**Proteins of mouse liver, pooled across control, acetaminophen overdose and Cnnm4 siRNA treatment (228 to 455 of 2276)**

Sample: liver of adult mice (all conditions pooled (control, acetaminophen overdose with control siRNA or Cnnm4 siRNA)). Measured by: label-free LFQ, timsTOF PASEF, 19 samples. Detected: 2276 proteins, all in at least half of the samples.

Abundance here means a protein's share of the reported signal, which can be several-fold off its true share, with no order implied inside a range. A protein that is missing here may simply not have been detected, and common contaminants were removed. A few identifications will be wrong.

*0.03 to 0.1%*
  Abcd3, ATP-binding cassette sub-family D member 3 [P55096]
  Acly, ATP-citrate synthase [Q91V92]
  Aco1, Cytoplasmic aconitate hydratase [P28271]
  Acox2, Peroxisomal acyl-coenzyme A oxidase 2 [Q9QXD1]
  Acsl5, Long-chain-fatty-acid--CoA ligase 5 [Q8JZR0]
  Actn4, Alpha-actinin-4 [P57780]
  Agmat, Guanidino acid hydrolase, mitochondrial [A2AS89]
  Agxt, Alanine--glyoxylate aminotransferase [O35423]
  Agxt2, Alanine--glyoxylate aminotransferase 2, mitochondrial [Q3UEG6]
  Ahsg, Alpha-2-HS-glycoprotein [P29699]
  Aimp2, Aminoacyl tRNA synthase complex-interacting multifunctional protein 2 [Q8R010]
  Ak2, Adenylate kinase 2, mitochondrial [Q9WTP6]
  Ak3, GTP:AMP phosphotransferase AK3, mitochondrial [Q9WTP7]
  Akr1d1, Aldo-keto reductase family 1 member D1 [Q8VCX1]
  Akr7a2, Aflatoxin B1 aldehyde reductase member 2 [Q8CG76]
  Alad, Delta-aminolevulinic acid dehydratase [P10518]
  Aldh1a7, Aldehyde dehydrogenase, cytosolic 1 [O35945]
  Aldh5a1, Succinate-semialdehyde dehydrogenase, mitochondrial [Q8BWF0]
  Aldoa, Fructose-bisphosphate aldolase A [P05064]
  Amacr, Alpha-methylacyl-CoA racemase [O09174]
  Amdhd1, Probable imidazolonepropionase [Q9DBA8]
  Anxa11, Annexin A11 [P97384]
  Anxa5, Annexin A5 [P48036]
  Aox3, Aldehyde oxidase 3 [G3X982]
  Apoa4, Apolipoprotein A-IV [P06728]
  Arf3/Arf1/Arf2, ADP-ribosylation factor 3 [P61205]
  Asah1, Acid ceramidase [Q9WV54]
  Asgr1, Asialoglycoprotein receptor 1 [P34927]
  Atp1a1, Sodium/potassium-transporting ATPase subunit alpha-1 [Q8VDN2]
  Atp5mf, ATP synthase F(0) complex subunit f, mitochondrial [P56135]
  Atp5pb, ATP synthase peripheral stalk subunit b, mitochondrial [Q9CQQ7]
  Atp6v1b2, V-type proton ATPase subunit B, brain isoform [P62814]
  Baat, Bile acid-CoA:amino acid N-acyltransferase [Q91X34]
  Bphl, Serine hydrolase BPHL [Q8R164]
  Bpnt1, 3'(2'),5'-bisphosphate nucleotidase 1 [Q9Z0S1]
  Btf3, Transcription factor BTF3 [Q64152]
  C1ra/C1rb, Complement C1r-A subcomponent [Q8CG16]
  C3, Complement C3 [P01027]
  Ca2, Carbonic anhydrase 2 [P00920]
  Canx, Calnexin [P35564]
  Cap1, Adenylyl cyclase-associated protein 1 [P40124]
  Capzb, F-actin-capping protein subunit beta [P47757]
  Cct5, T-complex protein 1 subunit epsilon [P80316]
  Cct8, T-complex protein 1 subunit theta [P42932]
  Ces1f, Carboxylesterase 1F [Q91WU0]
  Ces2a, Pyrethroid hydrolase Ces2a [Q8QZR3]
  Ces2e, Pyrethroid hydrolase Ces2e [Q8BK48]
  Chil3, Chitinase-like protein 3 [O35744]
  Cltc, Clathrin heavy chain 1 [Q68FD5]
  Comt, Catechol O-methyltransferase [O88587]
  Cox5a, Cytochrome c oxidase subunit 5A, mitochondrial [P12787]
  Cox6b1, Cytochrome c oxidase subunit 6B1 [P56391]
  Cpt2, Carnitine O-palmitoyltransferase 2, mitochondrial [P52825]
  Cs, Citrate synthase, mitochondrial [Q9CZU6]
  Ctsh, Pro-cathepsin H [P49935]
  Cyb5b, Cytochrome b5 type B [Q9CQX2]
  Cyp27a1, Sterol 26-hydroxylase, mitochondrial [Q9DBG1]
  Cyp2a12, Cytochrome P450 2A12 [P56593]
  Cyp2c50, Cytochrome P450 2C50 [Q91X77]
  Cyp2d9, Cytochrome P450 2D9 [P11714]
  Cyp2e1, Cytochrome P450 2E1 [Q05421]
  Dbi, Acyl-CoA-binding protein [P31786]
  Dbt, Lipoamide acyltransferase component of branched-chain alpha-keto acid dehydrogenase complex, mitochondrial [P53395]
  Dhrs1, Dehydrogenase/reductase SDR family member 1 [Q99L04]
  Dhrs4, Dehydrogenase/reductase SDR family member 4 [Q99LB2]
  Dlat, Dihydrolipoyllysine-residue acetyltransferase component of pyruvate dehydrogenase complex, mitochondrial [Q8BMF4]
  Dpp4, Dipeptidyl peptidase 4 [P28843]
  Dpys, Dihydropyrimidinase [Q9EQF5]
  Ech1, Delta(3,5)-Delta(2,4)-dienoyl-CoA isomerase, mitochondrial [O35459]
  Echdc2, Enoyl-CoA hydratase domain-containing protein 2, mitochondrial [Q3TLP5]
  Eci1, Enoyl-CoA delta isomerase 1, mitochondrial [P42125]
  Eci2, Enoyl-CoA delta isomerase 2 [Q9WUR2]
  Eef1b, Elongation factor 1-beta [O70251]
  Eef1g, Elongation factor 1-gamma [Q9D8N0]
  Eif3m, Eukaryotic translation initiation factor 3 subunit M [Q99JX4]
  Eif5a, Eukaryotic translation initiation factor 5A-1 [P63242]
  Eml4, Echinoderm microtubule-associated protein-like 4 [Q3UMY5]
  Eppk1, Epiplakin [Q8R0W0]
  Erap1, Endoplasmic reticulum aminopeptidase 1 [Q9EQH2]
  Fasn, Fatty acid synthase [P19096]
  Fgb, Fibrinogen beta chain [Q8K0E8]
  Fn1, Fibronectin [P11276]
  Ganab, Neutral alpha-glucosidase AB [Q8BHN3]
  Gatd3, Glutamine amidotransferase-like class 1 domain-containing protein 3, mitochondrial [Q9D172]
  Gcat, 2-amino-3-ketobutyrate coenzyme A ligase, mitochondrial [O88986]
  Gcdh, Glutaryl-CoA dehydrogenase, mitochondrial [Q60759]
  Gckr, Glucokinase regulatory protein [Q91X44]
  Gk, Glycerol kinase [Q64516]
  Gldc, Glycine dehydrogenase (decarboxylating), mitochondrial [Q91W43]
  Glul, Glutamine synthetase [P15105]
  Gm4952, Glycine N-acyltransferase-like protein [Q5FW57]
  Gpi, Glucose-6-phosphate isomerase [P06745]
  Gpt, Alanine aminotransferase 1 [Q8QZR5]
  Gpx4, Phospholipid hydroperoxide glutathione peroxidase GPX4 [O70325]
  Gsta1/Gsta2, Glutathione S-transferase A1 [P13745]
  Gstk1, Glutathione S-transferase kappa 1 [Q9DCM2]
  Gstt1, Glutathione S-transferase theta-1 [Q64471]
  Gulo, L-gulonolactone oxidase [P58710]
  Haao, 3-hydroxyanthranilate 3,4-dioxygenase [Q78JT3]
  Hal, Histidine ammonia-lyase [P35492]
  Hdgf, Hepatoma-derived growth factor [P51859]
  Hdlbp, Vigilin [Q8VDJ3]
  Hibch, 3-hydroxyisobutyryl-CoA hydrolase, mitochondrial [Q8QZS1]
  Hnrnpa2b1, Heterogeneous nuclear ribonucleoproteins A2/B1 [O88569]
  Hnrnph1, Heterogeneous nuclear ribonucleoprotein H [O35737]
  Hoga1, 4-hydroxy-2-oxoglutarate aldolase, mitochondrial [Q9DCU9]
  Hprt1, Hypoxanthine-guanine phosphoribosyltransferase [P00493]
  Hsd11b1, 11-beta-hydroxysteroid dehydrogenase 1 [P50172]
  Hspe1, 10 kDa heat shock protein, mitochondrial [Q64433]
  Hyou1, Hypoxia up-regulated protein 1 [Q9JKR6]
  Idh2, Isocitrate dehydrogenase [NADP], mitochondrial [P54071]
  Immt, MICOS complex subunit Mic60 [Q8CAQ8]
  Isoc2a, Isochorismatase domain-containing protein 2A [P85094]
  Khk, Ketohexokinase [P97328]
  Kif27, Kinesin-like protein KIF27 [Q7M6Z4]
  Kng1, Kininogen-1 [O08677]
  Kyat3, Kynurenine--oxoglutarate transaminase 3 [Q71RI9]
  Lactb2, Endoribonuclease LACTB2 [Q99KR3]
  Lrrc59, Leucine-rich repeat-containing protein 59 [Q922Q8]
  Me1, NADP-dependent malic enzyme [P06801]
  Mif, Macrophage migration inhibitory factor [P34884]
  Mpc2, Mitochondrial pyruvate carrier 2 [Q9D023]
  Msn, Moesin [P26041]
  Mtarc2, Mitochondrial amidoxime reducing component 2 [Q922Q1]
  Mtch2, Mitochondrial carrier homolog 2 [Q791V5]
  Mttp, Microsomal triglyceride transfer protein large subunit [O08601]
  Mup2, Major urinary protein 2 [P11589]
  Mup20, Major urinary protein 20 [Q5FW60]
  Myh9, Myosin-9 [Q8VDD5]
  Myl12b, Myosin regulatory light chain 12B [Q3THE2]
  Myl6, Myosin light polypeptide 6 [Q60605]
  Nars1, Asparagine--tRNA ligase, cytoplasmic [Q8BP47]
  Ndufa13, NADH dehydrogenase [ubiquinone] 1 alpha subcomplex subunit 13 [Q9ERS2]
  Ndufa4, Cytochrome c oxidase subunit NDUFA4 [Q62425]
  Ndufb10, NADH dehydrogenase [ubiquinone] 1 beta subcomplex subunit 10 [Q9DCS9]
  Ndufs1, NADH-ubiquinone oxidoreductase 75 kDa subunit, mitochondrial [Q91VD9]
  Ndufs8, NADH dehydrogenase [ubiquinone] iron-sulfur protein 8, mitochondrial [Q8K3J1]
  Nipsnap3b, Protein NipSnap homolog 3B [Q9CQE1]
  Nit2, Omega-amidase NIT2 [Q9JHW2]
  Nme1, Nucleoside diphosphate kinase A [P15532]
  Oat, Ornithine aminotransferase, mitochondrial [P29758]
  Ogdh, 2-oxoglutarate dehydrogenase complex component E1 [Q60597]
  Orm1, Alpha-1-acid glycoprotein 1 [Q60590]
  Pabpc1, Polyadenylate-binding protein 1 [P29341]
  Pcbp1, Poly(rC)-binding protein 1 [P60335]
  Pcca, Propionyl-CoA carboxylase alpha chain, mitochondrial [Q91ZA3]
  Pccb, Propionyl-CoA carboxylase beta chain, mitochondrial [Q99MN9]
  Pdia4, Protein disulfide-isomerase A4 [P08003]
  Pdia6, Protein disulfide-isomerase A6 [Q922R8]
  Pfn1, Profilin-1 [P62962]
  Pgam1, Phosphoglycerate mutase 1 [Q9DBJ1]
  Phb1, Prohibitin 1 [P67778]
  Pipox, Peroxisomal sarcosine oxidase [Q9D826]
  Pnp, Purine nucleoside phosphorylase [P23492]
  Pon1, Serum paraoxonase/arylesterase 1 [P52430]
  Ppib, Peptidyl-prolyl cis-trans isomerase B [P24369]
  Prdx2, Peroxiredoxin-2 [Q61171]
  Prdx3, Thioredoxin-dependent peroxide reductase, mitochondrial [P20108]
  Prdx4, Peroxiredoxin-4 [O08807]
  Psmb3, Proteasome subunit beta type-3 [Q9R1P1]
  Psmd7, 26S proteasome non-ATPase regulatory subunit 7 [P26516]
  Ptbp1, Polypyrimidine tract-binding protein 1 [P17225]
  Pura, Transcriptional activator protein Pur-alpha [P42669]
  Pygb, Glycogen phosphorylase, brain form [Q8CI94]
  Q91V76, Ester hydrolase C11orf54 homolog
  Rack1, Small ribosomal subunit protein RACK1 [P68040]
  Rdh7, Retinol dehydrogenase 7 [O88451]
  Rpl10a, Large ribosomal subunit protein uL1 [P53026]
  Rpl11, Large ribosomal subunit protein uL5 [Q9CXW4]
  Rpl12, Large ribosomal subunit protein uL11 [P35979]
  Rpl28, Large ribosomal subunit protein eL28 [P41105]
  Rpl3, Large ribosomal subunit protein uL3 [P27659]
  Rpl30, Large ribosomal subunit protein eL30 [P62889]
  Rpl37a, Large ribosomal subunit protein eL43 [P61514]
  Rpl5, Large ribosomal subunit protein uL18 [P47962]
  Rpn2, Dolichyl-diphosphooligosaccharide--protein glycosyltransferase subunit 2 [Q9DBG6]
  Rps10, Small ribosomal subunit protein eS10 [P63325]
  Rps13, Small ribosomal subunit protein uS15 [P62301]
  Rps16, Small ribosomal subunit protein uS9 [P14131]
  Rps19, Small ribosomal subunit protein eS19 [Q9CZX8]
  Rps2, Small ribosomal subunit protein uS5 [P25444]
  Rps20, Small ribosomal subunit protein uS10 [P60867]
  Rps24, Small ribosomal subunit protein eS24 [P62849]
  Rps3, Small ribosomal subunit protein uS3 [P62908]
  Rps3a, Small ribosomal subunit protein eS1 [P97351]
  Rps4x, Small ribosomal subunit protein eS4 [P62702]
  Rrbp1, Ribosome-binding protein 1 [Q99PL5]
  S100a9, Protein S100-A9 [P31725]
  Samm50, Sorting and assembly machinery component 50 homolog [Q8BGH2]
  Sdha, Succinate dehydrogenase [ubiquinone] flavoprotein subunit, mitochondrial [Q8K2B3]
  Sdhb, Succinate dehydrogenase [ubiquinone] iron-sulfur subunit, mitochondrial [Q9CQA3]
  Sds, L-serine dehydratase/L-threonine deaminase [Q8VBT2]
  Sec14l2, SEC14-like protein 2 [Q99J08]
  Sec14l4, SEC14-like protein 4 [Q8R0F9]
  Sec23a, Protein transport protein Sec23A [Q01405]
  Selenbp1, Methanethiol oxidase [P17563]
  Sephs2, Selenide, water dikinase 2 [P97364]
  Shmt2, Serine hydroxymethyltransferase, mitochondrial [Q9CZN7]
  Slc25a1, Tricarboxylate transport protein, mitochondrial [Q8JZU2]
  Slc25a15, Mitochondrial ornithine transporter 1 [Q9WVD5]
  Slc25a20, Mitochondrial carnitine/acylcarnitine carrier protein [Q9Z2Z6]
  Slc27a5, Long-chain fatty acid transport protein 5 [Q4LDG0]
  Snd1, Staphylococcal nuclease domain-containing protein 1 [Q78PY7]
  Snrpe, Small nuclear ribonucleoprotein E [P62305]
  Sod2, Superoxide dismutase [Mn], mitochondrial [P09671]
  Sptan1, Spectrin alpha chain, non-erythrocytic 1 [P16546]
  Ssr4, Translocon-associated protein subunit delta [Q62186]
  Stard10, START domain-containing protein 10 [Q9JMD3]
  Sucla2, Succinate--CoA ligase [ADP-forming] subunit beta, mitochondrial [Q9Z2I9]
  Sult1d1, Sulfotransferase 1 family member D1 [Q3UZZ6]
  Syncrip, Heterogeneous nuclear ribonucleoprotein Q [Q7TMK9]
  Tars1, Threonine--tRNA ligase 1, cytoplasmic [Q9D0R2]
  Tgm2, Protein-glutamine gamma-glutamyltransferase 2 [P21981]
  Tln1, Talin-1 [P26039]
  Tpp1, Tripeptidyl-peptidase 1 [O89023]
  Tpt1, Translationally-controlled tumor protein [P63028]
  Tst, Thiosulfate sulfurtransferase [P52196]
  Ttr, Transthyretin [P07309]
  Txnrd1, Thioredoxin reductase 1, cytoplasmic [Q9JMH6]
  Uba1, Ubiquitin-like modifier-activating enzyme 1 [Q02053]
  Ugdh, UDP-glucose 6-dehydrogenase [O70475]
  Ugp2, UTP--glucose-1-phosphate uridylyltransferase [Q91ZJ5]
  Ugt1a6, UDP-glucuronosyltransferase 1A6 [Q64435]
  Ugt2a3, UDP-glucuronosyltransferase 2A3 [Q8BWQ1]
  Uqcrfs1, Cytochrome b-c1 complex subunit Rieske, mitochondrial [Q9CR68]
  Vtn, Vitronectin [P29788]
  Xylb, Xylulose kinase [Q3TNA1]
  Ywhaz, 14-3-3 protein zeta/delta [P63101]